# 5569310 Phosphatidylethanolamine-binding protein, Aedes aegypti

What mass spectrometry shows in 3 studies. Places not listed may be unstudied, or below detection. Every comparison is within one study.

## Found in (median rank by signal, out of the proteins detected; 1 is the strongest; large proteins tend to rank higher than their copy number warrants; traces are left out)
  midgut; rank 240 of 2900 (1 study)
  embryo (Aedes aegypti with Wolbachia pipientis); rank 210 of 1000 (1 study)
  testis (Aedes aegypti with Wolbachia pipientis); rank 350 of 2400 (1 study)
  Aag-2 cells; rank 430 of 1400 (1 study)
  Aag-2 cells (Aedes aegypti with Chikungunya virus); rank 780 of 1300 (1 study)